SYF pre-mRNA splicing factor homolog (syf-1) in Caenorhabditis elegans [P91175]

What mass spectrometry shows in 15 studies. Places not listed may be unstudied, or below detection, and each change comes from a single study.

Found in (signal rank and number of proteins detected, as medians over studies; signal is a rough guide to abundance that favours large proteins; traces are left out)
gonad [rank 940 of 2500 (1 study)]
young adult [rank 1400 of 5200 (2 studies, 1300 to 1500)]
whole animal [rank 1400 of 5000 (3 studies, 1400 to 2100)]
embryo [rank 870 of 1900 (1 study)]
whole organism [rank 2200 of 4800 (4 studies, 1400 to 2300)]

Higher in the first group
insoluble protein aggregates from Caenorhabditis elegans | day 6 vs day 0, wild type | 1.8x (n=3)

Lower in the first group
soluble fraction of lysate from non-synchronized hsp-17 deletion Caenorhabditis elegans heated at 37 °C | added Sip1 vs no added chaperone | 2.3x (n=4)

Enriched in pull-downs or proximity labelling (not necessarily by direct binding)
anti-GFP nanobody pull-downs from embryo extracts of C. elegans expressing GFP-3xFLAG-CMTR-1 | GFP-CMTR-1 pull-down vs control beads | quantified only in GFP-CMTR-1 IP (n=4)
antiserum co-immunoprecipitations from lysate of mixed-stage Caenorhabditis elegans worms | Sip1 pull-down vs pre-immune serum control, at 20 °C | 13x (n=3)
antiserum co-immunoprecipitations from lysate of mixed-stage Caenorhabditis elegans worms | Hsp16.2 pull-down vs pre-immune serum control, at 20 °C | 6.6x (n=3)
antiserum co-immunoprecipitations from lysate of mixed-stage Caenorhabditis elegans worms | Sip1 pull-down vs pre-immune serum control, at 37 °C | 2.8x (n=3)
antiserum co-immunoprecipitations from lysate of mixed-stage Caenorhabditis elegans worms | Hsp16.2 pull-down vs pre-immune serum control, at 37 °C | 2.9x (n=3)
TurboID proximity-labelling pull-downs from adult Caenorhabditis elegans | TurboID::PRG-1 pull-down vs TurboID::PIE-1 3'UTR control | 3.3x (n=3)

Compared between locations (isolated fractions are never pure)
Caenorhabditis elegans | gonad vs intestine, single-worm tissue | quantified only in gonad, 1 worm (n=6)
Caenorhabditis elegans | gonad vs intestine, tissue pooled from five worms | 12x higher (n=4)